Title: VITISV_011364 (40S ribosomal protein S7), Vitis vinifera [A5AFQ8]

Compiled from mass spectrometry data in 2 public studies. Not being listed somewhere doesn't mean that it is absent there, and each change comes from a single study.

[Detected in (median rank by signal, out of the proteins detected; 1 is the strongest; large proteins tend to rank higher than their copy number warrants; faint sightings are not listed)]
- leaf petiole (Vitis vinifera with Grapevine red blotch virus): rank 320 of 4000 (1 study)
- leaf petiole: rank 360 of 3900 (1 study)
- young leaf (Vitis vinifera with Grapevine red blotch virus): rank 320 of 2400 (1 study)
- young leaf: rank 410 of 2400 (1 study)
- berry skin (Vitis vinifera with Vitis berlandieri with Vitis riparia): rank 370 of 1000 (1 study)
- berry skin: rank 410 of 1000 (1 study)
- berry skin (Vitis vinifera with Vitis labrusca): rank 540 of 820 (1 study)
- leaf (Vitis vinifera with Grapevine red blotch virus): rank 1100 of 3000 (1 study)
- leaf: rank 1300 of 2900 (1 study)